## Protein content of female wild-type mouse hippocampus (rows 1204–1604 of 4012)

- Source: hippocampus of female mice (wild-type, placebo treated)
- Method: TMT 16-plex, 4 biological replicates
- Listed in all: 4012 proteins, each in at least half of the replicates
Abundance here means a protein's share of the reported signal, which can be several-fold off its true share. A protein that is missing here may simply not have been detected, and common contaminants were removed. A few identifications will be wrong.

- Pitrm1, Presequence protease, mitochondrial	0.015%
- Fbxl16, F-box/LRR-repeat protein 16	0.015%
- Acad9, Complex I assembly factor ACAD9, mitochondrial	0.015%
- Wdfy3, WD repeat and FYVE domain-containing protein 3	0.015%
- Erlin2, Erlin-2	0.015%
- Srsf3, Serine/arginine-rich splicing factor 3	0.015%
- Shank2, SH3 and multiple ankyrin repeat domains protein 2	0.015%
- Acin1, Apoptotic chromatin condensation inducer in the nucleus	0.015%
- Ube2k, Ubiquitin-conjugating enzyme E2 K	0.015%
- Pdia6, Protein disulfide-isomerase A6	0.015%
- Rpl23, Large ribosomal subunit protein uL14	0.015%
- Gstm7, Glutathione S-transferase Mu 7	0.015%
- Ephx1, Epoxide hydrolase 1	0.015%
- Myl6, Myosin light polypeptide 6	0.015%
- Exog, Nuclease EXOG, mitochondrial	0.015%
- Dlg1, Disks large homolog 1	0.015%
- Marcks, Myristoylated alanine-rich C-kinase substrate	0.015%
- Mff, Mitochondrial fission factor	0.015%
- Mat2a, S-adenosylmethionine synthase isoform type-2	0.015%
- Gnb5, Guanine nucleotide-binding protein subunit beta-5	0.015%
- Cops6, COP9 signalosome complex subunit 6	0.015%
- Tppp3, Tubulin polymerization-promoting protein family member 3	0.015%
- Dlgap1, Disks large-associated protein 1	0.015%
- Ube2m, NEDD8-conjugating enzyme Ubc12	0.015%
- Pdia4, Protein disulfide-isomerase A4	0.015%
- Trim3, Tripartite motif-containing protein 3	0.015%
- Adcy9, Adenylate cyclase type 9	0.015%
- Rpl24, Large ribosomal subunit protein eL24	0.015%
- Dtd1, D-aminoacyl-tRNA deacylase 1	0.015%
- Nisch, Nischarin	0.015%
- Rps25, Small ribosomal subunit protein eS25	0.015%
- Rpl21, Large ribosomal subunit protein eL21	0.015%
- Arl3, ADP-ribosylation factor-like protein 3	0.015%
- Syngr1, Synaptogyrin-1	0.015%
- Ntrk2, BDNF/NT-3 growth factors receptor	0.015%
- Nln, Neurolysin, mitochondrial	0.015%
- Hacd3, Very-long-chain (3R)-3-hydroxyacyl-CoA dehydratase 3	0.015%
- Aldh18a1, Delta-1-pyrroline-5-carboxylate synthase	0.015%
- Kiaa0513, Uncharacterized protein KIAA0513	0.015%
- Braf, Serine/threonine-protein kinase B-raf	0.015%
- Txnl1, Thioredoxin-like protein 1	0.015%
- Lgalsl, Galectin-related protein	0.015%
- Ndufb3, NADH dehydrogenase [ubiquinone] 1 beta subcomplex subunit 3	0.015%
- H2az2, Histone H2A.V	0.015%
- Lrrc7, Leucine-rich repeat-containing protein 7	0.015%
- Sdcbp, Syntenin-1	0.015%
- Tiprl, TIP41-like protein	0.015%
- Csnk2b, Casein kinase II subunit beta	0.015%
- Rpl19, Large ribosomal subunit protein eL19	0.014%
- Dhx15, ATP-dependent RNA helicase DHX15	0.014%
- Hgs, Hepatocyte growth factor-regulated tyrosine kinase substrate	0.014%
- Pa2g4, Proliferation-associated protein 2G4	0.014%
- Cttnbp2, Cortactin-binding protein 2	0.014%
- Pcsk1n, ProSAAS	0.014%
- Sdhc, Succinate dehydrogenase cytochrome b560 subunit, mitochondrial	0.014%
- Psmc4, 26S proteasome regulatory subunit 6B	0.014%
- Nfs1, Cysteine desulfurase	0.014%
- Ube3a, Ubiquitin-protein ligase E3A	0.014%
- Tars1, Threonine--tRNA ligase 1, cytoplasmic	0.014%
- Gabbr2, Gamma-aminobutyric acid type B receptor subunit 2	0.014%
- Gabarapl2, Gamma-aminobutyric acid receptor-associated protein-like 2	0.014%
- Ncam2, Neural cell adhesion molecule 2	0.014%
- Gsk3a, Glycogen synthase kinase-3 alpha	0.014%
- Farsb, Phenylalanine--tRNA ligase beta subunit	0.014%
- Rpl27a, Large ribosomal subunit protein uL15	0.014%
- Cul1, Cullin-1	0.014%
- Slc44a1, Choline transporter-like protein 1	0.014%
- Prkra, Interferon-inducible double-stranded RNA-dependent protein kinase activator A	0.014%
- Hsd17b10, 3-hydroxyacyl-CoA dehydrogenase type-2	0.014%
- Plcxd3, PI-PLC X domain-containing protein 3	0.014%
- Brinp1, BMP/retinoic acid-inducible neural-specific protein 1	0.014%
- Hspg2, Basement membrane-specific heparan sulfate proteoglycan core protein	0.014%
- Ociad1, OCIA domain-containing protein 1	0.014%
- Pld3, 5'-3' exonuclease PLD3	0.014%
- S100a13, Protein S100-A13	0.014%
- Eif4g1, Eukaryotic translation initiation factor 4 gamma 1	0.014%
- Dbt, Lipoamide acyltransferase component of branched-chain alpha-keto acid dehydrogenase complex, mitochondrial	0.014%
- Pitpnm1, Membrane-associated phosphatidylinositol transfer protein 1	0.014%
- Aspa, Aspartoacylase	0.014%
- Ciapin1, Anamorsin	0.014%
- Vcl, Vinculin	0.014%
- Etf1, Eukaryotic peptide chain release factor subunit 1	0.014%
- Setd7, Histone-lysine N-methyltransferase SETD7	0.014%
- Fry, Protein furry homolog	0.014%
- Rps23, Small ribosomal subunit protein uS12	0.014%
- Mpst, 3-mercaptopyruvate sulfurtransferase	0.014%
- Iqsec2, IQ motif and SEC7 domain-containing protein 2	0.014%
- Aqp4, Aquaporin-4	0.014%
- Cplx1, Complexin-1	0.014%
- Nmral1, NmrA-like family domain-containing protein 1	0.014%
- Grk2, Beta-adrenergic receptor kinase 1	0.014%
- Gpx4, Phospholipid hydroperoxide glutathione peroxidase GPX4	0.014%
- Tsg101, Tumor susceptibility gene 101 protein	0.014%
- Arhgap35, Rho GTPase-activating protein 35	0.014%
- Ide, Insulin-degrading enzyme	0.014%
- Uba6, Ubiquitin-like modifier-activating enzyme 6	0.014%
- Uchl3, Ubiquitin carboxyl-terminal hydrolase isozyme L3	0.013%
- Ddhd2, Triacylglycerol hydrolase DDHD2	0.013%
- Ppfia2, Liprin-alpha-2	0.013%
- Dhrs4, Dehydrogenase/reductase SDR family member 4	0.013%
- Wdr13, WD repeat-containing protein 13	0.013%
- Ap1m1, AP-1 complex subunit mu-1	0.013%
- Ccar2, Cell cycle and apoptosis regulator protein 2	0.013%
- Erp44, Endoplasmic reticulum resident protein 44	0.013%
- Rims1, Regulating synaptic membrane exocytosis protein 1	0.013%
- Trappc3, Trafficking protein particle complex subunit 3	0.013%
- Syt3, Synaptotagmin-3	0.013%
- Serpina1a, Alpha-1-antitrypsin 1-1	0.013%
- Gas7, Growth arrest-specific protein 7	0.013%
- Banf1, Barrier-to-autointegration factor	0.013%
- Cspg5, Chondroitin sulfate proteoglycan 5	0.013%
- Tra2b, Transformer-2 protein homolog beta	0.013%
- Cpne1, Copine-1	0.013%
- Atl1, Atlastin-1	0.013%
- Carhsp1, Calcium-regulated heat stable protein 1	0.013%
- Atp5f1d, ATP synthase F(1) complex subunit delta, mitochondrial	0.013%
- Agfg1, Arf-GAP domain and FG repeat-containing protein 1	0.013%
- Snx4, Sorting nexin-4	0.013%
- Necab2, N-terminal EF-hand calcium-binding protein 2	0.013%
- Enoph1, Enolase-phosphatase E1	0.013%
- Khsrp, Far upstream element-binding protein 2	0.013%
- Rdh14, Retinol dehydrogenase 14	0.013%
- Mfn2, Mitofusin-2	0.013%
- Magohb, Protein mago nashi homolog 2	0.013%
- Arhgef9, Rho guanine nucleotide exchange factor 9	0.013%
- Tpm4, Tropomyosin alpha-4 chain	0.013%
- Adam11, Disintegrin and metalloproteinase domain-containing protein 11	0.013%
- Wipf3, WAS/WASL-interacting protein family member 3	0.013%
- Ergic1, Endoplasmic reticulum-Golgi intermediate compartment protein 1	0.013%
- Clip2, CAP-Gly domain-containing linker protein 2	0.013%
- Akr1e2, 1,5-anhydro-D-fructose reductase	0.013%
- Atp5mj, ATP synthase F(0) complex subunit j, mitochondrial	0.013%
- Prpf8, Pre-mRNA-processing-splicing factor 8	0.013%
- Ddx6, Probable ATP-dependent RNA helicase DDX6	0.013%
- Sult4a1, Sulfotransferase 4A1	0.013%
- Rhot1, Mitochondrial Rho GTPase 1	0.013%
- Srgap2, SLIT-ROBO Rho GTPase-activating protein 2	0.013%
- H1-2, Histone H1.2	0.013%
- Tnpo2, Transportin-2	0.013%
- Glrx3, Glutaredoxin-3	0.013%
- Dock9, Dedicator of cytokinesis protein 9	0.013%
- Pdcd6, Programmed cell death protein 6	0.013%
- Eps15l1, Epidermal growth factor receptor substrate 15-like 1	0.013%
- Vat1, Synaptic vesicle membrane protein VAT-1 homolog	0.013%
- Oplah, 5-oxoprolinase	0.013%
- Alad, Delta-aminolevulinic acid dehydratase	0.013%
- Dock3, Dedicator of cytokinesis protein 3	0.013%
- RO60, RNA-binding protein Ro60	0.013%
- Gmds, GDP-mannose 4,6 dehydratase	0.013%
- Fn3krp, Ketosamine-3-kinase	0.013%
- Map2k2, Dual specificity mitogen-activated protein kinase kinase 2	0.013%
- Rnf14, E3 ubiquitin-protein ligase RNF14	0.013%
- Prnp, Major prion protein	0.013%
- Isoc2a, Isochorismatase domain-containing protein 2A	0.013%
- Hdlbp, Vigilin	0.013%
- Gsn, Gelsolin	0.012%
- Prpsap1, Phosphoribosyl pyrophosphate synthase-associated protein 1	0.012%
- Dpp3, Dipeptidyl peptidase 3	0.012%
- Uggt1, UDP-glucose:glycoprotein glucosyltransferase 1	0.012%
- Rab6b, Ras-related protein Rab-6B	0.012%
- Itgav, Integrin alpha-V	0.012%
- RTRAF, RNA transcription, translation and transport factor protein	0.012%
- Mcat, Malonyl-CoA-acyl carrier protein transacylase, mitochondrial	0.012%
- Ilk, Scaffold protein ILK	0.012%
- Rheb, GTP-binding protein Rheb	0.012%
- Cds2, Phosphatidate cytidylyltransferase 2	0.012%
- Gclc, Glutamate--cysteine ligase catalytic subunit	0.012%
- Acsl1, Long-chain-fatty-acid--CoA ligase 1	0.012%
- Acsl3, Fatty acid CoA ligase Acsl3	0.012%
- Ubqln2, Ubiquilin-2	0.012%
- Ablim2, Actin-binding LIM protein 2	0.012%
- Actbl2, Beta-actin-like protein 2	0.012%
- Anln, Anillin	0.012%
- Ehd1, EH domain-containing protein 1	0.012%
- Dnaja2, DnaJ homolog subfamily A member 2	0.012%
- Sccpdh, Saccharopine dehydrogenase-like oxidoreductase	0.012%
- Exoc1, Exocyst complex component 1	0.012%
- Sub1, Activated RNA polymerase II transcriptional coactivator p15	0.012%
- Inpp1, Inositol polyphosphate 1-phosphatase	0.012%
- Sacm1l, Phosphatidylinositol-3-phosphatase SAC1	0.012%
- Gart, Trifunctional purine biosynthetic protein adenosine-3	0.012%
- Bcs1l, Mitochondrial chaperone BCS1	0.012%
- Lcp1, Plastin-2	0.012%
- Mpc2, Mitochondrial pyruvate carrier 2	0.012%
- Ndufb9, NADH dehydrogenase [ubiquinone] 1 beta subcomplex subunit 9	0.012%
- Snph, Syntaphilin	0.012%
- Iqgap2, Ras GTPase-activating-like protein IQGAP2	0.012%
- Vps53, Vacuolar protein sorting-associated protein 53 homolog	0.012%
- Asns, Asparagine synthetase [glutamine-hydrolyzing]	0.012%
- Adam23, Disintegrin and metalloproteinase domain-containing protein 23	0.012%
- Sfxn1, Sideroflexin-1	0.012%
- Ppp1cb, Serine/threonine-protein phosphatase PP1-beta catalytic subunit	0.012%
- Diras2, GTP-binding protein Di-Ras2	0.012%
- Pgls, 6-phosphogluconolactonase	0.012%
- Appl2, DCC-interacting protein 13-beta	0.012%
- Nono, Non-POU domain-containing octamer-binding protein	0.012%
- Ptprs, Receptor-type tyrosine-protein phosphatase S	0.012%
- Gnpda2, Glucosamine-6-phosphate deaminase 2	0.012%
- Lars1, Leucine--tRNA ligase, cytoplasmic	0.012%
- Rpl34, Large ribosomal subunit protein eL34	0.012%
- Nos1, Nitric oxide synthase 1	0.012%
- Glg1, Golgi apparatus protein 1	0.012%
- Cstb, Cystatin-B	0.012%
- Brsk2, Serine/threonine-protein kinase BRSK2	0.012%
- Cbr4, 3-oxoacyl-[acyl-carrier-protein] reductase	0.012%
- Chid1, Chitinase domain-containing protein 1	0.012%
- C2cd2l, Phospholipid transfer protein C2CD2L	0.012%
- Slc1a4, Neutral amino acid transporter A	0.012%
- Arhgef7, Rho guanine nucleotide exchange factor 7	0.012%
- Rab4a, Ras-related protein Rab-4A	0.012%
- Rps12, Small ribosomal subunit protein eS12	0.012%
- Gpc1, Glypican-1	0.012%
- Coro7, Coronin-7	0.012%
- Abi2, Abl interactor 2	0.012%
- Eif3f, Eukaryotic translation initiation factor 3 subunit F	0.012%
- Ksr1, Kinase suppressor of Ras 1	0.012%
- Ppfia3, Liprin-alpha-3	0.012%
- Msn, Moesin	0.012%
- Acp1, Low molecular weight phosphotyrosine protein phosphatase	0.012%
- Rpl11, Large ribosomal subunit protein uL5	0.012%
- Nudt21, Cleavage and polyadenylation specificity factor subunit 5	0.012%
- Ctsb, Cathepsin B	0.012%
- Ecpas, Proteasome adapter and scaffold protein ECM29	0.012%
- Fdps, Farnesyl pyrophosphate synthase	0.012%
- Bcat1, Branched-chain-amino-acid aminotransferase, cytosolic	0.012%
- Dlgap4, Disks large-associated protein 4	0.012%
- Rps17, Small ribosomal subunit protein eS17	0.012%
- Fam162a, Protein FAM162A	0.012%
- Septin4, Septin-4	0.011%
- Ggt7, Glutathione hydrolase 7	0.011%
- Mon2, Protein MON2 homolog	0.011%
- Git1, ARF GTPase-activating protein GIT1	0.011%
- Rpl15, Large ribosomal subunit protein eL15	0.011%
- Rraga, Ras-related GTP-binding protein A	0.011%
- Rps14, Small ribosomal subunit protein uS11	0.011%
- Cbr3, Carbonyl reductase [NADPH] 3	0.011%
- Myh14, Myosin-14	0.011%
- Acot9, Acyl-coenzyme A thioesterase 9, mitochondrial	0.011%
- Camk4, Calcium/calmodulin-dependent protein kinase type IV	0.011%
- Sh3gl1, Endophilin-A2	0.011%
- Vac14, Protein VAC14 homolog	0.011%
- Syn3, Synapsin-3	0.011%
- Tfrc, Transferrin receptor protein 1	0.011%
- Armc1, Armadillo repeat-containing protein 1	0.011%
- Dlgap3, Disks large-associated protein 3	0.011%
- Il16, Pro-interleukin-16	0.011%
- Arsb, Arylsulfatase B	0.011%
- Gsk3b, Glycogen synthase kinase-3 beta	0.011%
- Avl9, Late secretory pathway protein AVL9 homolog	0.011%
- Ptms, Parathymosin	0.011%
- Q91V76, Ester hydrolase C11orf54 homolog	0.011%
- Pkp4, Plakophilin-4	0.011%
- Pitpnc1, Cytoplasmic phosphatidylinositol transfer protein 1	0.011%
- Dgkz, Diacylglycerol kinase zeta	0.011%
- Oga, Protein O-GlcNAcase	0.011%
- Nol3, Nucleolar protein 3	0.011%
- Vps13c, Intermembrane lipid transfer protein VPS13C	0.011%
- Capns1, Calpain small subunit 1	0.011%
- Vps45, Vacuolar protein sorting-associated protein 45	0.011%
- Snx6, Sorting nexin-6	0.011%
- Pdcd10, Programmed cell death protein 10	0.011%
- Rdx, Radixin	0.011%
- Rab5c, Ras-related protein Rab-5C	0.011%
- Hnrnph1, Heterogeneous nuclear ribonucleoprotein H	0.011%
- Rpl30, Large ribosomal subunit protein eL30	0.011%
- Copb2, Coatomer subunit beta'	0.011%
- Rap1b, Ras-related protein Rap-1b	0.011%
- Fam210a, Protein FAM210A	0.011%
- Dync1li2, Cytoplasmic dynein 1 light intermediate chain 2	0.011%
- Ndrg3, Protein NDRG3	0.011%
- Gnl1, Guanine nucleotide-binding protein-like 1	0.011%
- Prpf19, Pre-mRNA-processing factor 19	0.011%
- Gsr, Glutathione reductase, mitochondrial	0.011%
- Wbp2, WW domain-binding protein 2	0.011%
- Metap2, Methionine aminopeptidase 2	0.011%
- Vps33b, Vacuolar protein sorting-associated protein 33B	0.011%
- Smu1, WD40 repeat-containing protein SMU1	0.011%
- Maip1, m-AAA protease-interacting protein 1, mitochondrial	0.011%
- Ptpra, Receptor-type tyrosine-protein phosphatase alpha	0.011%
- Snta1, Alpha-1-syntrophin	0.011%
- Pdpk1, 3-phosphoinositide-dependent protein kinase 1	0.011%
- Lrrc8a, Volume-regulated anion channel subunit LRRC8A	0.011%
- Rpl26, Large ribosomal subunit protein uL24	0.011%
- Prmt5, Protein arginine N-methyltransferase 5	0.011%
- Twf1, Twinfilin-1	0.011%
- Crkl, Crk-like protein	0.011%
- Rcn2, Reticulocalbin-2	0.011%
- Pcyox1, Prenylcysteine oxidase 1	0.011%
- Usp15, Ubiquitin carboxyl-terminal hydrolase 15	0.011%
- Eif4g2, Eukaryotic translation initiation factor 4 gamma 2	0.011%
- Nfu1, NFU1 iron-sulfur cluster scaffold homolog, mitochondrial	0.011%
- Slc32a1, Vesicular inhibitory amino acid transporter	0.01%
- Rbp1, Retinol-binding protein 1	0.01%
- Adsl, Adenylosuccinate lyase	0.01%
- Eef1d, Elongation factor 1-delta	0.01%
- Sec22b, Vesicle-trafficking protein SEC22b	0.01%
- Arfgef2, Brefeldin A-inhibited guanine nucleotide-exchange protein 2	0.01%
- Gdap1, Ganglioside-induced differentiation-associated protein 1	0.01%
- Gldc, Glycine dehydrogenase (decarboxylating), mitochondrial	0.01%
- Mpp1, 55 kDa erythrocyte membrane protein	0.01%
- C1qc, Complement C1q subcomponent subunit C	0.01%
- Prodh, Proline dehydrogenase 1, mitochondrial	0.01%
- Apmap, Adipocyte plasma membrane-associated protein	0.01%
- Hip1r, Huntingtin-interacting protein 1-related protein	0.01%
- Abhd16a, Phosphatidylserine lipase ABHD16A	0.01%
- Uba5, Ubiquitin-like modifier-activating enzyme 5	0.01%
- Epn2, Epsin-2	0.01%
- Tmed9, Transmembrane emp24 domain-containing protein 9	0.01%
- Plcl1, Inactive phospholipase C-like protein 1	0.01%
- Eif3c, Eukaryotic translation initiation factor 3 subunit C	0.01%
- Rhoa, Transforming protein RhoA	0.01%
- Adprh, ADP-ribosylhydrolase ARH1	0.01%
- Rps21, Small ribosomal subunit protein eS21	0.01%
- Fis1, Mitochondrial fission 1 protein	0.01%
- Snrpd2, Small nuclear ribonucleoprotein Sm D2	0.01%
- Prkar1a, cAMP-dependent protein kinase type I-alpha regulatory subunit	0.01%
- Dbnl, Drebrin-like protein	0.01%
- Abce1, ATP-binding cassette sub-family E member 1	0.01%
- Dnaja4, DnaJ homolog subfamily A member 4	0.0099%
- C1qb, Complement C1q subcomponent subunit B	0.0099%
- Ncs1, Neuronal calcium sensor 1	0.0099%
- Upf1, Regulator of nonsense transcripts 1	0.0099%
- Arfgef3, Brefeldin A-inhibited guanine nucleotide-exchange protein 3	0.0099%
- Sik3, Serine/threonine-protein kinase SIK3	0.0099%
- Hsd17b4, Peroxisomal multifunctional enzyme type 2	0.0099%
- Rap1gap, Rap1 GTPase-activating protein 1	0.0099%
- Camkk1, Calcium/calmodulin-dependent protein kinase kinase 1	0.0099%
- Pakap, PALM2-AKAP2 fusion protein	0.0099%
- Ktn1, Kinectin	0.0099%
- Enpp6, Glycerophosphocholine cholinephosphodiesterase ENPP6	0.0099%
- Nsfl1c, NSFL1 cofactor p47	0.0099%
- Trappc11, Trafficking protein particle complex subunit 11	0.0098%
- Srsf5, Serine/arginine-rich splicing factor 5	0.0098%
- Fahd1, Oxaloacetate tautomerase FAHD1, mitochondrial	0.0098%
- Plxnb1, Plexin-B1	0.0098%
- Lamtor3, Ragulator complex protein LAMTOR3	0.0098%
- Cmas, N-acylneuraminate cytidylyltransferase	0.0098%
- Scn1b, Sodium channel regulatory subunit beta-1	0.0097%
- Arf4, ADP-ribosylation factor 4	0.0097%
- Eif2s1, Eukaryotic translation initiation factor 2 subunit 1	0.0097%
- Psmb7, Proteasome subunit beta type-7	0.0097%
- Atg3, Ubiquitin-like-conjugating enzyme ATG3	0.0097%
- Gstz1, Maleylacetoacetate isomerase	0.0097%
- Trappc6b, Trafficking protein particle complex subunit 6B	0.0097%
- Ruvbl1, RuvB-like 1	0.0097%
- Rab5b, Ras-related protein Rab-5B	0.0097%
- Nlgn2, Neuroligin-2	0.0096%
- Cacybp, Calcyclin-binding protein	0.0096%
- Nrxn1, Neurexin-1	0.0096%
- Rhog, Rho-related GTP-binding protein RhoG	0.0096%
- Dctn4, Dynactin subunit 4	0.0096%
- Grpel1, GrpE protein homolog 1, mitochondrial	0.0096%
- Elmo2, Engulfment and cell motility protein 2	0.0096%
- Mtfr1l, Mitochondrial fission regulator 1-like	0.0096%
- Agpat3, 1-acyl-sn-glycerol-3-phosphate acyltransferase gamma	0.0096%
- Sdr39u1, Epimerase family protein SDR39U1	0.0096%
- Kifbp, KIF-binding protein	0.0095%
- Kars1, Lysine--tRNA ligase	0.0095%
- FAM120A, Constitutive coactivator of PPAR-gamma-like protein 1	0.0095%
- Ncoa5, Nuclear receptor coactivator 5	0.0095%
- Kcnd2, A-type voltage-gated potassium channel KCND2	0.0095%
- Coq9, Ubiquinone biosynthesis protein COQ9, mitochondrial	0.0095%
- Vcpip1, Deubiquitinating protein VCPIP1	0.0095%
- Clasp1, CLIP-associating protein 1	0.0095%
- Tln1, Talin-1	0.0095%
- Lrrc47, Leucine-rich repeat-containing protein 47	0.0095%
- Myadm, Myeloid-associated differentiation marker	0.0094%
- Txndc17, Thioredoxin domain-containing protein 17	0.0094%
- Ppp2r2a, Serine/threonine-protein phosphatase 2A 55 kDa regulatory subunit B alpha isoform	0.0094%
- Psmd4, 26S proteasome non-ATPase regulatory subunit 4	0.0094%
- Rbmxl1, RNA binding motif protein, X-linked-like-1	0.0094%
- Pik3r4, Phosphoinositide 3-kinase regulatory subunit 4	0.0094%
- Nit2, Omega-amidase NIT2	0.0094%
- Slk, STE20-like serine/threonine-protein kinase	0.0094%
- Abcb7, Iron-sulfur clusters transporter ABCB7, mitochondrial	0.0093%
- Armc10, Armadillo repeat-containing protein 10	0.0093%
- Tfam, Transcription factor A, mitochondrial	0.0093%
- Hint2, Adenosine 5'-monophosphoramidase HINT2	0.0092%
- Pmm1, Phosphomannomutase 1	0.0092%
- Nap1l4, Nucleosome assembly protein 1-like 4	0.0092%
- Skt, Sickle tail protein	0.0092%
- Armc6, Armadillo repeat-containing protein 6	0.0092%
- Rap1a, Ras-related protein Rap-1A	0.0092%
- Ngef, Ephexin-1	0.0092%
- Snx3, Sorting nexin-3	0.0092%
- Dnajc11, DnaJ homolog subfamily C member 11	0.0092%
- Kctd4, BTB/POZ domain-containing protein KCTD4	0.0092%
- Agrn, Agrin	0.0092%
- Mark2, Serine/threonine-protein kinase MARK2	0.0091%
- Tpd52, Tumor protein D52	0.0091%
- Inf2, Inverted formin-2	0.0091%
- Tjp1, Tight junction protein 1	0.0091%
- Epm2aip1, EPM2A-interacting protein 1	0.0091%
- Nampt, Nicotinamide phosphoribosyltransferase	0.009%
- Ptn, Pleiotrophin	0.009%
- Kcnma1, Calcium-activated potassium channel subunit alpha-1	0.009%
- Ccny, Cyclin-Y	0.009%
- Tspan7, Tetraspanin-7	0.009%
- Itsn1, Intersectin-1	0.009%
- Lrrc4b, Leucine-rich repeat-containing protein 4B	0.009%
- Slc25a51, Mitochondrial nicotinamide adenine dinucleotide transporter SLC25A51	0.009%